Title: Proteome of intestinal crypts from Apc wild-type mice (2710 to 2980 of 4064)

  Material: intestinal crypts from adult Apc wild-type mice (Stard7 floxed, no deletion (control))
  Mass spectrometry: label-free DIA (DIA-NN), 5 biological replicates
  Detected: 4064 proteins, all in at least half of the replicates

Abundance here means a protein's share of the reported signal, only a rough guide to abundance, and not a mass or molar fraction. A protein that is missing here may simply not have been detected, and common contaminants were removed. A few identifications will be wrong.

  Lrba Lipopolysaccharide-responsive and beige-like anchor protein; 19 ppm
  Bud31 Protein BUD31 homolog; 19 ppm
  Satb2 DNA-binding protein SATB2; 19 ppm
  Isca1 Iron-sulfur cluster assembly 1 homolog, mitochondrial; 19 ppm
  Znf512 Zinc finger protein 512; 19 ppm
  Dpp3 Dipeptidyl peptidase 3; 19 ppm
  Ptpn23 Tyrosine-protein phosphatase non-receptor type 23; 19 ppm
  Ints1 Integrator complex subunit 1; 19 ppm
  Lsg1 Large subunit GTPase 1 homolog; 19 ppm
  Ighv1-31 Immunoglobulin heavy variable 1-31; 19 ppm
  Trappc3 Trafficking protein particle complex subunit 3; 19 ppm
  Rnf213 E3 ubiquitin-protein ligase RNF213; 19 ppm
  Ears2 Nondiscriminating glutamyl-tRNA synthetase EARS2, mitochondrial; 19 ppm
  Hid1 Protein HID1; 19 ppm
  Ano1 Anoctamin-1; 19 ppm
  Itln1 Intelectin-1a; 19 ppm
  Mbd1 Methyl-CpG-binding domain protein 1; 19 ppm
  Yrdc Threonylcarbamoyl-AMP synthase; 19 ppm
  Abcb4/Abcb1a Phosphatidylcholine translocator ABCB4; 19 ppm
  Gbe1 1,4-alpha-glucan-branching enzyme; 19 ppm
  Arf4 ADP-ribosylation factor 4; 19 ppm
  Psme3 Proteasome activator complex subunit 3; 19 ppm
  Phc3 Polyhomeotic-like protein 3; 19 ppm
  Tns3 Tensin-3; 19 ppm
  Lims1 LIM and senescent cell antigen-like-containing domain protein 1; 19 ppm
  Cisd1 CDGSH iron-sulfur domain-containing protein 1; 19 ppm
  Smarca5 SWI/SNF-related matrix-associated actin-dependent regulator of chromatin subfamily A member 5; 19 ppm
  Stk38l Serine/threonine-protein kinase 38-like; 19 ppm
  Clca4a Calcium-activated chloride channel regulator 4A; 19 ppm
  Mef2d Myocyte-specific enhancer factor 2D; 19 ppm
  Exosc5 Exosome complex component RRP46; 19 ppm
  Wars2 Tryptophan--tRNA ligase, mitochondrial; 19 ppm
  Polb DNA polymerase beta; 19 ppm
  Ckap5 Cytoskeleton-associated protein 5; 19 ppm
  Unc45a Protein unc-45 homolog A; 19 ppm
  Dnajc11 DnaJ homolog subfamily C member 11; 19 ppm
  Acbd5 Acyl-CoA-binding domain-containing protein 5; 19 ppm
  Riok3 Serine/threonine-protein kinase RIO3; 19 ppm
  Glrx3 Glutaredoxin-3; 19 ppm
  Med1 Mediator of RNA polymerase II transcription subunit 1; 19 ppm
  Rab2a Ras-related protein Rab-2A; 19 ppm
  Fhod1 FH1/FH2 domain-containing protein 1; 19 ppm
  Niban1 Protein Niban 1; 19 ppm
  Spen Msx2-interacting protein; 19 ppm
  Echdc3 Enoyl-CoA hydratase domain-containing protein 3, mitochondrial; 19 ppm
  Cd74 H-2 class II histocompatibility antigen gamma chain; 19 ppm
  Apex1 DNA repair nuclease/redox regulator APEX1; 19 ppm
  Rhog Rho-related GTP-binding protein RhoG; 19 ppm
  Spast Spastin; 19 ppm
  Trip11 Thyroid hormone receptor interactor 11; 19 ppm
  Ppp1ca Serine/threonine-protein phosphatase PP1-alpha catalytic subunit; 19 ppm
  Itpk1 Inositol-tetrakisphosphate 1-kinase; 19 ppm
  Ptbp3 Polypyrimidine tract-binding protein 3; 19 ppm
  Kif11 Kinesin-like protein KIF11; 19 ppm
  Aars2 Alanine--tRNA ligase, mitochondrial; 19 ppm
  Gsta3 Glutathione S-transferase A3; 19 ppm
  Raver1 Ribonucleoprotein PTB-binding 1; 19 ppm
  Baiap2 BAR/IMD domain-containing adapter protein 2; 19 ppm
  Cpsf2 Cleavage and polyadenylation specificity factor subunit 2; 19 ppm
  Eefsec Selenocysteine-specific elongation factor; 19 ppm
  Parp4 Protein mono-ADP-ribosyltransferase PARP4; 18 ppm
  Psmd2 26S proteasome non-ATPase regulatory subunit 2; 18 ppm
  Sec61b Protein transport protein Sec61 subunit beta; 18 ppm
  Septin5 Septin-5; 18 ppm
  Myof Myoferlin; 18 ppm
  Yme1l1 ATP-dependent zinc metalloprotease YME1L1; 18 ppm
  Psmd10 26S proteasome non-ATPase regulatory subunit 10; 18 ppm
  Nup133 Nuclear pore complex protein Nup133; 18 ppm
  Mcrip1 Mapk-regulated corepressor-interacting protein 1; 18 ppm
  Ppp1r13l RelA-associated inhibitor; 18 ppm
  Exoc1 Exocyst complex component 1; 18 ppm
  Ssrp1 FACT complex subunit SSRP1; 18 ppm
  Comtd1 Catechol O-methyltransferase domain-containing protein 1; 18 ppm
  Polr1c DNA-directed RNA polymerases I and III subunit RPAC1; 18 ppm
  Nck2 Cytoplasmic protein NCK2; 18 ppm
  Nit2 Omega-amidase NIT2; 18 ppm
  Coq3 Ubiquinone biosynthesis O-methyltransferase, mitochondrial; 18 ppm
  Farp1 FERM, ARHGEF and pleckstrin domain-containing protein 1; 18 ppm
  Rab6a Ras-related protein Rab-6A; 18 ppm
  Prelp Prolargin; 18 ppm
  Ttn Titin; 18 ppm
  Dnajc21 DnaJ homolog subfamily C member 21; 18 ppm
  Ybx3 Y-box-binding protein 3; 18 ppm
  Eif3e Eukaryotic translation initiation factor 3 subunit E; 18 ppm
  Ell RNA polymerase II elongation factor ELL; 18 ppm
  Tmem9b Transmembrane protein 9B; 18 ppm
  Tsc2 Tuberin; 18 ppm
  Abce1 ATP-binding cassette sub-family E member 1; 18 ppm
  Suz12 Polycomb protein Suz12; 18 ppm
  Cblc E3 ubiquitin-protein ligase CBL-C; 18 ppm
  Kmt2c Histone-lysine N-methyltransferase 2C; 18 ppm
  Phf6 PHD finger protein 6; 18 ppm
  Dhx15 ATP-dependent RNA helicase DHX15; 18 ppm
  Commd6 COMM domain-containing protein 6; 18 ppm
  Cbfb Core-binding factor subunit beta; 18 ppm
  Nemf Ribosome quality control complex subunit NEMF; 18 ppm
  Pcdh1 Protocadherin 1; 18 ppm
  Nol9 Polynucleotide 5'-hydroxyl-kinase NOL9; 18 ppm
  Mrpl20 Large ribosomal subunit protein bL20m; 18 ppm
  Lmod1 Leiomodin-1; 18 ppm
  Mthfd2 Bifunctional methylenetetrahydrofolate dehydrogenase/cyclohydrolase, mitochondrial; 18 ppm
  Il16 Pro-interleukin-16; 18 ppm
  Sun1 SUN domain-containing protein 1; 18 ppm
  Alcam CD166 antigen; 18 ppm
  Surf1 Surfeit locus protein 1; 18 ppm
  Dctn3 Dynactin subunit 3; 18 ppm
  Oga Protein O-GlcNAcase; 18 ppm
  Nhlrc2 NHL repeat-containing protein 2; 18 ppm
  Gzma Granzyme A; 18 ppm
  Gm42715 Snf2-related CREBBP activator protein; 18 ppm
  Rap1gap Rap1 GTPase-activating protein 1; 18 ppm
  Ces2e Pyrethroid hydrolase Ces2e; 18 ppm
  Rbbp4/Rbbp7 Histone-binding protein RBBP4; 18 ppm
  Lsr Lipolysis-stimulated lipoprotein receptor; 18 ppm
  Tssc4 U5 small nuclear ribonucleoprotein TSSC4; 18 ppm
  Tc2n Tandem C2 domains nuclear protein; 18 ppm
  Ndufa9 NADH dehydrogenase [ubiquinone] 1 alpha subcomplex subunit 9, mitochondrial; 18 ppm
  Nop14 Nucleolar protein 14; 18 ppm
  Nop53 Ribosome biogenesis protein NOP53; 18 ppm
  Cstf1 Cleavage stimulation factor subunit 1; 18 ppm
  Oas3 2'-5'-oligoadenylate synthase 3; 18 ppm
  Slc39a5 Zinc transporter ZIP5; 17 ppm
  Metap1d Methionine aminopeptidase 1D, mitochondrial; 17 ppm
  Txndc11 Thioredoxin domain-containing protein 11; 17 ppm
  Pin4 Peptidyl-prolyl cis-trans isomerase NIMA-interacting 4; 17 ppm
  Synpo Synaptopodin; 17 ppm
  Pcyt2 Ethanolamine-phosphate cytidylyltransferase; 17 ppm
  Gfm1 Elongation factor G, mitochondrial; 17 ppm
  Trafd1 TRAF-type zinc finger domain-containing protein 1; 17 ppm
  Septin8 Septin-8; 17 ppm
  Commd1 COMM domain-containing protein 1; 17 ppm
  Rbm4b RNA-binding protein 4B; 17 ppm
  Mapre3 Microtubule-associated protein RP/EB family member 3; 17 ppm
  Arfgef2/Arfgef1 Brefeldin A-inhibited guanine nucleotide-exchange protein 2; 17 ppm
  Thy1 Thy-1 membrane glycoprotein; 17 ppm
  Ppcs Phosphopantothenate--cysteine ligase; 17 ppm
  Morf4l2 Mortality factor 4-like protein 2; 17 ppm
  Mpp7 MAGUK p55 subfamily member 7; 17 ppm
  Rrp1b Ribosomal RNA processing protein 1 homolog B; 17 ppm
  Rangap1 Ran GTPase-activating protein 1; 17 ppm
  Polrmt DNA-directed RNA polymerase, mitochondrial; 17 ppm
  Nudt19 Acyl-coenzyme A diphosphatase NUDT19; 17 ppm
  Irak1 Interleukin-1 receptor-associated kinase 1; 17 ppm
  Cast Calpastatin; 17 ppm
  Mkrn2 E3 ubiquitin-protein ligase makorin-2; 17 ppm
  Hnrnpul1 Heterogeneous nuclear ribonucleoprotein U-like protein 1; 17 ppm
  Rabep1 Rab GTPase-binding effector protein 1; 17 ppm
  Mphosph10 U3 small nucleolar ribonucleoprotein protein MPP10; 17 ppm
  Iqsec1 IQ motif and SEC7 domain-containing protein 1; 17 ppm
  Itsn2 Intersectin-2; 17 ppm
  Rell1 RELT-like protein 1; 17 ppm
  Psmd3 26S proteasome non-ATPase regulatory subunit 3; 17 ppm
  Naa38 N-alpha-acetyltransferase 38, NatC auxiliary subunit; 17 ppm
  Ing4 Inhibitor of growth protein 4; 17 ppm
  Btaf1 B-TFIID TATA-box-binding protein-associated factor 1; 17 ppm
  Dcaf5 DDB1- and CUL4-associated factor 5; 17 ppm
  Ntpcr Cancer-related nucleoside-triphosphatase homolog; 17 ppm
  Tp53rkb EKC/KEOPS complex subunit Tp53rkb; 17 ppm
  Thumpd1 THUMP domain-containing protein 1; 17 ppm
  Clpp ATP-dependent Clp protease proteolytic subunit, mitochondrial; 17 ppm
  Gopc Golgi-associated PDZ and coiled-coil motif-containing protein; 17 ppm
  Dnttip2 Deoxynucleotidyltransferase terminal-interacting protein 2; 17 ppm
  Kctd12 BTB/POZ domain-containing protein KCTD12; 17 ppm
  Ifih1 Interferon-induced helicase C domain-containing protein 1; 17 ppm
  Emc3 ER membrane protein complex subunit 3; 17 ppm
  Ikbkg NF-kappa-B essential modulator; 17 ppm
  Incenp Inner centromere protein; 17 ppm
  Pold3 DNA polymerase delta subunit 3; 17 ppm
  Ppp1r9a Protein phosphatase 1, regulatory subunit 9A; 17 ppm
  Saraf Store-operated calcium entry-associated regulatory factor; 17 ppm
  Mak16 Protein MAK16 homolog; 17 ppm
  Gorasp2 Golgi reassembly-stacking protein 2; 17 ppm
  Rimoc1 RAB7A-interacting MON1-CCZ1 complex subunit 1; 17 ppm
  Nsd3 Histone-lysine N-methyltransferase NSD3; 17 ppm
  Sh2d6 SH2 domain-containing protein 6; 17 ppm
  Rdh14 Retinol dehydrogenase 14; 17 ppm
  Tnik Traf2 and NCK-interacting protein kinase; 17 ppm
  Ylpm1 YLP motif-containing protein 1; 17 ppm
  Rasef Ras and EF-hand domain-containing protein homolog; 17 ppm
  Fyco1 FYVE and coiled-coil domain-containing protein 1; 17 ppm
  Rpusd4 Pseudouridylate synthase RPUSD4, mitochondrial; 17 ppm
  Uimc1 BRCA1-A complex subunit RAP80; 17 ppm
  Usp47 Ubiquitin carboxyl-terminal hydrolase 47; 17 ppm
  Gls Glutaminase kidney isoform, mitochondrial; 17 ppm
  Adcy6 Adenylate cyclase type 6; 17 ppm
  Acot7 Cytosolic acyl coenzyme A thioester hydrolase; 16 ppm
  Chmp6 Charged multivesicular body protein 6; 16 ppm
  Trim33 E3 ubiquitin-protein ligase TRIM33; 16 ppm
  U2surp U2 snRNP-associated SURP motif-containing protein; 16 ppm
  Syne2 Nesprin-2; 16 ppm
  Carm1 Histone-arginine methyltransferase CARM1; 16 ppm
  Cd177 CD177 antigen; 16 ppm
  Znf148 Zinc finger protein 148; 16 ppm
  Pdpk1 3-phosphoinositide-dependent protein kinase 1; 16 ppm
  Cxxc1 CXXC-type zinc finger protein 1; 16 ppm
  Sec23b Protein transport protein Sec23B; 16 ppm
  Cep170b Centrosomal protein of 170 kDa protein B; 16 ppm
  Rab5c Ras-related protein Rab-5C; 16 ppm
  Lactb Serine beta-lactamase-like protein LACTB, mitochondrial; 16 ppm
  Bcap31 B-cell receptor-associated protein 31; 16 ppm
  Fam120c Constitutive coactivator of PPAR-gamma-like protein 2; 16 ppm
  Ntmt1 N-terminal Xaa-Pro-Lys N-methyltransferase 1; 16 ppm
  Trabd TraB domain-containing protein; 16 ppm
  Pfdn4 Prefoldin subunit 4; 16 ppm
  Npepps Puromycin-sensitive aminopeptidase; 16 ppm
  Snx27 Sorting nexin-27; 16 ppm
  Ap3b1 AP-3 complex subunit beta-1; 16 ppm
  Prag1 Inactive tyrosine-protein kinase PRAG1; 16 ppm
  Grk2 Beta-adrenergic receptor kinase 1; 16 ppm
  Pglyrp1 Peptidoglycan recognition protein 1; 16 ppm
  Prph Peripherin; 16 ppm
  Zc3h13 Zinc finger CCCH domain-containing protein 13; 16 ppm
  Cdk2ap2 Cyclin-dependent kinase 2-associated protein 2; 16 ppm
  Gtf2f1 General transcription factor IIF subunit 1; 16 ppm
  Nup88 Nuclear pore complex protein Nup88; 16 ppm
  Tmub1 Transmembrane and ubiquitin-like domain-containing protein 1; 16 ppm
  Specc1l Cytospin-A; 16 ppm
  Sh3d21 SH3 domain-containing protein 21; 16 ppm
  Ogfr Opioid growth factor receptor; 16 ppm
  Gcc1 GRIP and coiled-coil domain-containing protein 1; 16 ppm
  Nek1 Serine/threonine-protein kinase Nek1; 16 ppm
  Fam76b Protein FAM76B; 16 ppm
  Gstm3 Glutathione S-transferase Mu 3; 16 ppm
  Ranbp10 Ran-binding protein 10; 16 ppm
  Gapvd1 GTPase-activating protein and VPS9 domain-containing protein 1; 16 ppm
  Tbc1d15 TBC1 domain family member 15; 16 ppm
  Sin3a Paired amphipathic helix protein Sin3a; 16 ppm
  Dhx38 RNA helicase; 16 ppm
  Cnot1 CCR4-NOT transcription complex subunit 1; 16 ppm
  Hsd17b11 Estradiol 17-beta-dehydrogenase 11; 16 ppm
  Ppip5k2 Inositol hexakisphosphate and diphosphoinositol-pentakisphosphate kinase 2; 16 ppm
  Vps51 Vacuolar protein sorting-associated protein 51 homolog; 16 ppm
  Agk Acylglycerol kinase, mitochondrial; 16 ppm
  Acsl3 Fatty acid CoA ligase Acsl3; 16 ppm
  Sf3b3 Splicing factor 3B subunit 3; 16 ppm
  Dnlz DNL-type zinc finger protein; 16 ppm
  Tmem87a Transmembrane protein 87A; 16 ppm
  Psma3 Proteasome subunit alpha type-3; 16 ppm
  Ppan Suppressor of SWI4 1 homolog; 16 ppm
  Acot8 Acyl-coenzyme A thioesterase 8; 16 ppm
  Sema6c Semaphorin-6C; 16 ppm
  Bloc1s1 Biogenesis of lysosome-related organelles complex 1 subunit 1; 16 ppm
  Slbp Histone RNA hairpin-binding protein; 16 ppm
  Galnt6 Polypeptide N-acetylgalactosaminyltransferase 6; 16 ppm
  Ago2 Protein argonaute-2; 16 ppm
  Vsig2 V-set and immunoglobulin domain-containing protein 2; 16 ppm
  Gatb Glutamyl-tRNA(Gln) amidotransferase subunit B, mitochondrial; 15 ppm
  C1galt1 Glycoprotein-N-acetylgalactosamine 3-beta-galactosyltransferase 1; 15 ppm
  Irf2bpl Probable E3 ubiquitin-protein ligase IRF2BPL; 15 ppm
  Phip PH-interacting protein; 15 ppm
  Dnaja1 DnaJ homolog subfamily A member 1; 15 ppm
  Bgn Biglycan; 15 ppm
  Csnk2a1 Casein kinase II subunit alpha; 15 ppm
  Arpp19 cAMP-regulated phosphoprotein 19; 15 ppm
  Nat10 RNA cytidine acetyltransferase; 15 ppm
  Ddx24 ATP-dependent RNA helicase DDX24; 15 ppm
  Stk24 Serine/threonine-protein kinase 24; 15 ppm
  Supt7l STAGA complex 65 subunit gamma; 15 ppm
  Uros Uroporphyrinogen-III synthase; 15 ppm
  Mcl1 Induced myeloid leukemia cell differentiation protein Mcl-1 homolog; 15 ppm
  Actr10 Actin-related protein 10; 15 ppm
  Tnxb Tenascin XB; 15 ppm
  Psip1 PC4 and SFRS1-interacting protein; 15 ppm
  Erh Enhancer of rudimentary homolog; 15 ppm
  Atad2b ATPase family, AAA domain-containing 2B; 15 ppm
  Erbb2 Receptor tyrosine-protein kinase erbB-2; 15 ppm
  Gucy2c Guanylyl cyclase C; 15 ppm
  Ahcyl2 Putative adenosylhomocysteinase 3; 15 ppm
  Slc30a1 Proton-coupled zinc antiporter SLC30A1; 15 ppm
  Trp53i11 Tumor protein p53-inducible protein 11; 15 ppm
  Svs1 Amine oxidase; 15 ppm